**Anaphase-promoting complex subunit 1 (ANAPC1), Homo sapiens [Q9H1A4] (entries 1 to 276 of 552)**

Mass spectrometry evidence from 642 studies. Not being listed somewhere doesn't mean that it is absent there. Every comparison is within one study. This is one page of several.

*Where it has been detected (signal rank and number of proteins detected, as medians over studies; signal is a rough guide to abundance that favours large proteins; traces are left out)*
  tumor pericytes — no. 500 of 5600 (1 study)
  D283 Med cells — no. 700 of 9600 (1 study)
  cultured breast cell line — no. 1000 of 6900 (1 study)
  OCI-Ly1 cells — no. 1300 of 7900 (1 study)
  HL-60 cells — no. 1100 of 5700 (3 studies, 1100 to 2400)
  TIG-3 cells — no. 1200 of 6700 (1 study)
  K029A cells — no. 1300 of 6600 (1 study)
  giant cell tumor of bone cells — no. 1400 of 7000 (1 study)
  renal proximal tubular epithelial cells (Homo sapiens with BK polyomavirus) — no. 1500 of 7500 (1 study)
  LM2 cells — no. 1500 of 7400 (1 study)
  renal proximal tubular epithelial cells — no. 1500 of 7500 (1 study)
  HCCLM3 cells — no. 1400 of 5800 (1 study)
  A549 cells (Homo sapiens with Simian adenovirus Y25 with Severe acute respiratory syndrome coronavirus 2) — no. 1400 of 6400 (1 study)
  osteosarcoma cells — no. 1500 of 7100 (1 study)
  SNU-423 cells — no. 1500 of 6600 (1 study)
  SNU-C5 cells (Homo sapiens with Escherichia coli) — no. 1800 of 9100 (1 study)
  Flp-In T-REx 293 cells — no. 1700 of 8300 (1 study)
  TEX cells — no. 1600 of 6800 (1 study)
  Hep3B2.1-7 cells — no. 1500 of 6600 (1 study)
  bone marrow mesenchymal stem cells — no. 1600 of 7100 (1 study)
  HT-1080 cells — no. 1800 of 8500 (2 studies, 1600 to 2000)
  cervical squamous cell carcinoma cells — no. 1500 of 6300 (1 study)
  urothelial cells (Homo sapiens with BK polyomavirus) — no. 1700 of 7500 (1 study)
  kidney tubular epithelial cells — no. 1900 of 9200 (1 study)
  LS180 cells — no. 2100 of 11000 (1 study)
  SNU-C5 cells — no. 1800 of 8000 (1 study)
  urothelial cells — no. 1700 of 7500 (1 study)
  SK-MEL-28 cells — no. 2100 of 11000 (1 study)
  mesangial cells — no. 1700 of 6800 (1 study)
  U1 cells (Homo sapiens with Human immunodeficiency virus 1) — no. 1700 of 6400 (1 study)
  JJN-3 cells — no. 2000 of 8400 (1 study)
  NCI-H929 cells — no. 2000 of 8500 (1 study)
  hESC-derived organoids — no. 1900 of 7200 (1 study)
  RC-K8 cells — no. 2000 of 7800 (1 study)
  MDA-MB-231-LM2 cells — no. 1700 of 5600 (1 study)
  GP2d cells — no. 1800 of 6200 (1 study)
  MNT-1 cells — no. 1700 of 5800 (2 studies, 1700 to 1800)
  293T cells — no. 2000 of 7600 (1 study)
  NCI-H1568 cells — no. 1900 of 7200 (1 study)
  embryonic stem cells — no. 2000 of 7200 (5 studies, 1100 to 4500)
  293T cells (Homo sapiens with Severe acute respiratory syndrome coronavirus 2) — no. 2000 of 7600 (1 study)
  MDA-MB-468 cells — no. 1900 of 6700 (3 studies, 1900 to 2900)
  NALM-6 cells — no. 2100 of 8100 (1 study)
  SCaBER cells — no. 1800 of 5400 (1 study)
  LS1034 cells — no. 2100 of 7900 (1 study)
  A-498 cells — no. 2100 of 7400 (1 study)
  ovarian clear cell carcinoma cells — no. 1900 of 6100 (1 study)
  A549 cells (Homo sapiens with Influenza A virus) — no. 2100 of 7100 (4 studies, 1900 to 2900)
  testis — no. 1900 of 5700 (1 study)
  Ewing sarcoma xenograft tumors (Homo sapiens with Mus musculus) — no. 1900 of 5600 (1 study)
  NT2-D1 cells — no. 1700 of 4800 (1 study)
  SK-BR-3 cells — no. 1900 of 5600 (1 study)
  cancer cell lines — no. 2100 of 6900 (2 studies, 1600 to 2600)
  U2OS cells — no. 2100 of 7000 (10 studies, middle half 1900 to 2700)
  Huh7 cells (Homo sapiens with MERS coronavirus) — no. 2100 of 6900 (1 study)
  CD34+ hematopoietic stem/progenitor cells — no. 2200 of 7000 (1 study)
  osteoblasts — no. 2200 of 7100 (1 study)
  HAP1 cells — no. 2200 of 7100 (11 studies, middle half 1600 to 2600)
  VM-Cub-1 cells — no. 1300 of 2400 (1 study)
  A1847 cells — no. 1700 of 4400 (1 study)
  MEL202 R625G-DEG cells — no. 2300 of 7900 (1 study)
  colon cancer cells — no. 2100 of 6100 (1 study)
  A549 cells (Homo sapiens with Influenza B virus) — no. 1900 of 5300 (1 study)
  K562 cells — no. 2100 of 6000 (22 studies, middle half 1300 to 3000)
  MIA PaCa-2 cells — no. 2100 of 6100 (7 studies, 820 to 3900)
  MO3.13 cells — no. 1500 of 3200 (1 study)
  H9 embryonic stem cells — no. 1800 of 4600 (1 study)
  NCI-H292 cells — no. 2100 of 6000 (1 study)
  GSC456 glioblastoma stem cells — no. 2300 of 7000 (1 study)
  KYSE-270 cells — no. 2500 of 8300 (1 study)
  mesenchymal stem cells — no. 2300 of 6900 (2 studies)
  hTERT RPE-1 cells — no. 2400 of 7800 (2 studies, 1500 to 3400)
  induced pluripotent stem cells — no. 2400 of 7700 (15 studies, middle half 1700 to 2900)
  Huh7 cells (Homo sapiens with Severe acute respiratory syndrome coronavirus 2) — no. 2400 of 7600 (1 study)
  A549 cells (Homo sapiens with Human adenovirus C serotype 5) — no. 2100 of 5600 (1 study)
  OCI-AML3 cells — no. 2000 of 5200 (2 studies, 1700 to 2400)
  CD4+ T cells — no. 2500 of 7700 (2 studies, 2200 to 2900)
  Caco-2 cells — no. 2400 of 6800 (3 studies, 2300 to 2700)
  1321N1 cells — no. 3000 of 11000 (1 study)
  iPSC-derived cardiac cells — no. 2400 of 6800 (1 study)
  SIG-M5 cells — no. 2200 of 5800 (1 study)
  melanoma cells — no. 2500 of 7400 (1 study)
  U937 cells — no. 2200 of 5800 (5 studies, 1900 to 2500)
  THP-1 cells — no. 2300 of 5900 (13 studies, middle half 1600 to 2800)
  Panc 10.05 cells — no. 2200 of 5500 (1 study)
  RH36 cells — no. 1900 of 4300 (1 study)
  cultured cancer cells — no. 2700 of 8300 (1 study)
  MM6 cells — no. 2300 of 5900 (1 study)
  OE33 cells — no. 2200 of 5500 (1 study)
  SCC13 cells — no. 2000 of 4400 (1 study)
  PSN1 cells — no. 2800 of 8900 (1 study)
  RKO cells — no. 2500 of 7000 (5 studies, 1600 to 3800)
  PC-3 cells — no. 2600 of 7500 (5 studies, 1700 to 4400)
  T24 cells — no. 2600 of 7700 (2 studies, 1700 to 3600)
  CHME3 cells — no. 1800 of 3800 (1 study)
  ARPE-19 cells — no. 2700 of 8300 (1 study)
  iPSC-derived neural cells — no. 2800 of 8300 (1 study)
  HEK293 cells — no. 2500 of 7000 (34 studies, middle half 1900 to 3200)
  Huh7 cells (Homo sapiens with SARS coronavirus) — no. 2400 of 6500 (1 study)
  BT-20 cells — no. 2700 of 8100 (1 study)
  Huh7 cells — no. 2600 of 7500 (8 studies, middle half 2400 to 4300)
  subcutaneous adipose tissue — no. 1900 of 3900 (1 study)
  SU.86.86 cells — no. 2700 of 7900 (1 study)
  H460 cells — no. 2500 of 6500 (1 study)
  HEK293T cells — no. 2400 of 6200 (31 studies, middle half 1800 to 2900)
  RCC4 cells — no. 2500 of 6300 (1 study)
  stem cell-derived cerebral organoids — no. 2300 of 5600 (1 study)
  1BR3-hTERT cells — no. 2700 of 7400 (1 study)
  CD8+ CAR-T cells — no. 2500 of 6400 (1 study)
  Caco-2 cells (Homo sapiens with Severe acute respiratory syndrome coronavirus 2) — no. 2300 of 5200 (3 studies, 2200 to 2600)
  KM12L4a cells — no. 2400 of 5600 (1 study)
  RD cells — no. 2800 of 7700 (2 studies, 2000 to 3500)
  BT-549 cells — no. 2600 of 7000 (3 studies, 2400 to 2900)
  NB4 cells — no. 2400 of 6000 (1 study)
  liver sinusoidal endothelial cells — no. 2600 of 6800 (1 study)
  MD55A3 cells — no. 2800 of 7700 (1 study)
  HEK293T cells (Homo sapiens with Severe acute respiratory syndrome coronavirus 2) — no. 2300 of 5200 (1 study)
  Mono-Mac-6 cells — no. 2400 of 6000 (1 study)
  ML-2 cells — no. 2400 of 5800 (1 study)
  GAMG cells — no. 2700 of 7000 (2 studies, 2100 to 3200)
  T-REx-293 cells — no. 2700 of 7100 (2 studies, 2100 to 3300)
  PLB-985 cells — no. 2500 of 5900 (1 study)
  HEL cells — no. 2400 of 5500 (1 study)
  RMG-1 cells — no. 1600 of 2500 (1 study)
  HCT116 cells — no. 2500 of 6100 (22 studies, middle half 2100 to 3300)
  H1299 cells — no. 2700 of 7300 (3 studies, 2700 to 3800)
  92-1 cells — no. 1700 of 2900 (1 study)
  Ramos cells — no. 2400 of 5500 (4 studies, 2000 to 2900)
  HEL92.1.7 cells — no. 2500 of 5800 (1 study)
  cancer-associated fibroblasts — no. 2700 of 6700 (2 studies, 2100 to 3200)
  VCaP cells — no. 2700 of 7100 (1 study)
  LUHMES cells — no. 2200 of 4700 (2 studies, 2000 to 2400)
  UM-UC-3 cells — no. 2100 of 4100 (2 studies, 1400 to 2800)
  iPS cells — no. 2800 of 7100 (2 studies, 2400 to 3200)
  KG-1 cells — no. 2600 of 6000 (1 study)
  glioblastoma cells — no. 3100 of 8700 (2 studies, 2500 to 3700)
  glioma stem cells — no. 3100 of 8500 (2 studies, 2500 to 3600)
  QBI-293 cells — no. 2800 of 7000 (1 study)
  UT-7 cells — no. 2600 of 5900 (1 study)
  NB1 cells — no. 3100 of 8300 (2 studies, 2200 to 3900)
  pancreatic cancer cells — no. 2800 of 7000 (2 studies, 2600 to 3000)
  embryoid bodies — no. 2900 of 7200 (1 study)
  SUM159PT cells — no. 2600 of 6000 (4 studies, 1700 to 2800)
  SW1463 cells — no. 3100 of 8600 (1 study)
  Merkel cell carcinoma xenograft tumor (Homo sapiens with Mus musculus) — no. 3500 of 11000 (1 study)
  LNCaP cells — no. 2700 of 6300 (5 studies, 2500 to 3600)
  HaCaT cells — no. 3100 of 8400 (3 studies, 2600 to 3600)
  RS4;11 cells — no. 2600 of 5800 (1 study)
  MOLT-4 cells — no. 2500 of 5600 (2 studies, 1600 to 3500)
  MOLM-13 cells — no. 2600 of 5800 (3 studies, 1600 to 3500)
  AC16 cells — no. 2700 of 6500 (2 studies, 1500 to 3900)
  head and neck squamous cell carcinoma tumor — no. 3300 of 9200 (1 study)
  Flp-In 293 cells — no. 3000 of 7700 (1 study)
  MDA-MB-231 cells — no. 2600 of 5700 (21 studies, middle half 2300 to 2900)
  SEM cells — no. 3100 of 8100 (1 study)
  endothelial colony forming cells — no. 3100 of 8300 (1 study)
  A2780 cells — no. 2900 of 7300 (3 studies, 2700 to 3100)
  medulloblastoma — no. 3000 of 7700 (2 studies, 2100 to 3900)
  T47D cells — no. 2600 of 5700 (4 studies, 2100 to 3800)
  A431 cells — no. 3100 of 8000 (2 studies, 3000 to 3200)
  SD-1 cells — no. 2600 of 5700 (1 study)
  A549 cells — no. 2800 of 6700 (22 studies, middle half 2500 to 3000)
  SK-MEL-239 cells — no. 2400 of 4700 (1 study)
  A549-ACE2 cells — no. 2600 of 5700 (3 studies, 1100 to 3000)
  HEK293 Flp-In cells — no. 3200 of 8400 (1 study)
  iPSC-derived midbrain progenitor cells — no. 2800 of 6700 (1 study)
  platelets — no. 1900 of 3100 (1 study)
  mammary epithelial and breast cancer cell lines — no. 2300 of 4300 (1 study)
  EOL-1 cells — no. 2700 of 5900 (1 study)
  A549-ACE2 cells (Homo sapiens with Severe acute respiratory syndrome-related coronavirus) — no. 2600 of 5700 (1 study)
  WaGa cells (Homo sapiens with Merkel cell polyomavirus) — no. 2300 of 4200 (1 study)
  MCF-7 cells — no. 2900 of 6500 (18 studies, middle half 2100 to 3400)
  KG-1a cells — no. 2700 of 6000 (1 study)
  organotypic epidermis — no. 2900 of 6700 (1 study)
  SKM-1 cells — no. 2800 of 6000 (1 study)
  SaOS-2 cells — no. 2600 of 5400 (2 studies, 1100 to 4100)
  A549-ACE2 cells (Homo sapiens with Severe acute respiratory syndrome coronavirus 2) — no. 2700 of 5700 (3 studies, 1200 to 3000)
  cultured adipocytes — no. 2800 of 6000 (1 study)
  naive pluripotent stem cells — no. 2400 of 4300 (1 study)
  fibroblasts — no. 3100 of 7500 (2 studies)
  U-87 MG cells — no. 3200 of 7900 (2 studies, 2900 to 3500)
  MM.1S cells — no. 2900 of 6400 (6 studies, 1600 to 3600)
  AsPC-1 cells — no. 3000 of 6700 (1 study)
  HSB-2 cells — no. 2100 of 3300 (1 study)
  DLD-1 cells — no. 2900 of 6600 (5 studies, 1300 to 3900)
  PL-21 cells — no. 2700 of 5700 (1 study)
  trophectoderm-like cells — no. 3400 of 8600 (1 study)
  bladder cancer cell lines — no. 2500 of 4900 (1 study)
  aortic smooth muscle cells — no. 2600 of 5300 (1 study)
  fibroblasts (Homo sapiens with Murine respirovirus) — no. 3100 of 7300 (1 study)
  induced neurons — no. 3200 of 7600 (3 studies, 2700 to 3600)
  EGI-1 cells — no. 2800 of 5800 (1 study)
  OCI-AML2 cells — no. 2600 of 5200 (2 studies, 2600 to 2700)
  Jurkat cells — no. 3000 of 6700 (12 studies, middle half 2100 to 3600)
  low-grade serous ovarian cancer cells — no. 2100 of 3400 (1 study)
  blood — no. 2100 of 3400 (1 study)
  T-ALL cells — no. 3200 of 7500 (1 study)
  HPAC cells — no. 2900 of 6100 (1 study)
  LM3 cells — no. 2700 of 5300 (1 study)
  umbilical vein endothelial cells — no. 2800 of 5900 (2 studies, 2800 to 2900)
  ME-1 cells — no. 2800 of 5800 (1 study)
  HUVEC-CS cells — no. 2900 of 5900 (1 study)
  HMC3 cells — no. 3300 of 8100 (2 studies, 2300 to 4400)
  Kasumi-1 cells — no. 2500 of 4500 (3 studies, 2400 to 2600)
  A673 cells — no. 2900 of 5900 (2 studies, 2600 to 3100)
  MelJuSo cells — no. 3000 of 6700 (1 study)
  KBM-7 cells — no. 3200 of 7500 (1 study)
  MCF7 and T47D cells — no. 3200 of 7400 (1 study)
  BT-474 cells — no. 2900 of 5800 (4 studies, 1700 to 3900)
  DU145 cells — no. 2900 of 6200 (2 studies, 2800 to 3100)
  AML cells — no. 2900 of 5800 (4 studies, 2200 to 3800)
  MKL-1 cells (Homo sapiens with Merkel cell polyomavirus) — no. 2400 of 3900 (1 study)
  iPSC-derived neurons — no. 3300 of 7500 (4 studies, 1700 to 4200)
  A549-hACE2 cells (Homo sapiens with Severe acute respiratory syndrome coronavirus 2) — no. 3100 of 6700 (1 study)
  Calu-3 cells (Homo sapiens with Severe acute respiratory syndrome coronavirus 2) — no. 3300 of 7400 (3 studies, 3000 to 4700)
  placenta barrier model — no. 3200 of 7000 (1 study)
  OVCAR-8 cells — no. 3000 of 6300 (2 studies, 2500 to 3600)
  iPSC-derived neuronal cells — no. 3300 of 7600 (1 study)
  OCI-AML5 cells — no. 2900 of 5900 (1 study)
  HT-29 cells — no. 3500 of 8300 (4 studies, 1700 to 4300)
  JeKo-1 cells — no. 2900 of 5500 (1 study)
  iPSC-derived cardiomyocytes — no. 3600 of 8600 (2 studies, 3400 to 3700)
  KM12 cells — no. 3200 of 6700 (1 study)
  lymphoma cell lines — no. 3700 of 9100 (1 study)
  A549-hACE2 cells — no. 3200 of 6700 (1 study)
  OV81.2 cells — no. 3300 of 7200 (1 study)
  HSMM-C3 cells — no. 2500 of 4100 (1 study)
  gastric cancer cell lines — no. 3400 of 7500 (1 study)
  skin fibroblasts — no. 2900 of 5700 (3 studies, 2500 to 5200)
  T cells — no. 2600 of 4400 (3 studies, 1700 to 3100)
  HEK293A cells — no. 2600 of 4400 (1 study)
  HFFF-TERT fibroblasts (Homo sapiens with human cytomegalovirus) — no. 3000 of 5800 (1 study)
  breast tumor — no. 3000 of 5700 (2 studies, 1600 to 4300)
  lentoid bodies — no. 3700 of 8700 (1 study)
  THP-1 cells (Homo sapiens with Semliki Forest virus) — no. 2800 of 4900 (1 study)
  foreskin fibroblasts — no. 3400 of 7200 (1 study)
  SW480 cells — no. 3300 of 6900 (7 studies, 1900 to 4100)
  EA.hy926 cells — no. 3500 of 7900 (2 studies, 3000 to 4000)
  EBC-1 cells — no. 3400 of 7100 (1 study)
  MCF10A cells — no. 3400 of 7200 (5 studies, 1500 to 4300)
  Ewing sarcoma cells — no. 3400 of 7300 (1 study)
  iPSC-derived astrocytes (Homo sapiens with JC polyomavirus) — no. 3500 of 7600 (1 study)
  COR-L24 cells — no. 3700 of 8500 (1 study)
  22Rv1 cells — no. 3100 of 6000 (5 studies, 2300 to 3400)
  A375R cells — no. 3000 of 5600 (1 study)
  limbal epithelial stem cells — no. 2600 of 4100 (1 study)
  articular chondrocytes — no. 3400 of 7200 (1 study)
  SK-N-BE(2) cells — no. 3300 of 6600 (2 studies, 2900 to 3600)
  THP-1 macrophages (Homo sapiens with Vaccinia virus) — no. 3400 of 7200 (1 study)
  SKOV3-IP1 cells — no. 3200 of 6300 (1 study)
  HepG2 cells — no. 3300 of 6700 (17 studies, middle half 2800 to 3900)
  pluripotent stem cells — no. 3000 of 5600 (1 study)
  A375 cells — no. 3200 of 6200 (10 studies, middle half 2500 to 3400)
  iPSC-derived cardiomyocyte differentiation culture — no. 2700 of 4400 (1 study)
  OECM-1 cells — no. 3300 of 6700 (1 study)
  BxPC-3 cells — no. 2400 of 3400 (1 study)
  N/TERT-1 keratinocytes — no. 3400 of 6900 (1 study)
  SW480 and SW620 cells — no. 2500 of 3700 (1 study)
  OVCAR-3 cells — no. 3800 of 8700 (2 studies, 3700 to 3900)
  valve interstitial cells — no. 3600 of 7600 (1 study)
  HaCaT cells (Homo sapiens with Human alphaherpesvirus 1) — no. 3100 of 5800 (1 study)
  BLM cells — no. 3600 of 7700 (1 study)
  SW620 cells — no. 3400 of 6800 (3 studies, 1900 to 3900)
  H441 cells — no. 3600 of 7700 (2 studies, 3300 to 4000)
  MUTZ-3 cells — no. 2700 of 4200 (1 study)
  SET-2 cells — no. 3200 of 5900 (1 study)
  dermal microvascular endothelial cells — no. 3400 of 6700 (2 studies, 2900 to 3800)
  MEG-01 cells — no. 3500 of 7300 (2 studies, 2800 to 4300)
  cortical organoids — no. 2900 of 4800 (1 study)
  HCT-15 cells — no. 3100 of 5400 (1 study)
  SH-SY5Y cells — no. 3600 of 7500 (11 studies, middle half 2900 to 4000)
  SK-MEL-147 cells — no. 3700 of 8000 (1 study)
  U251 cells — no. 3400 of 6600 (2 studies, 3300 to 3500)
  brain microvascular endothelial cells — no. 2900 of 4900 (5 studies, 1900 to 3500)
  neural stem cells — no. 3900 of 8400 (2 studies, 3400 to 4400)
  BE(2)-C cells — no. 3600 of 7400 (1 study)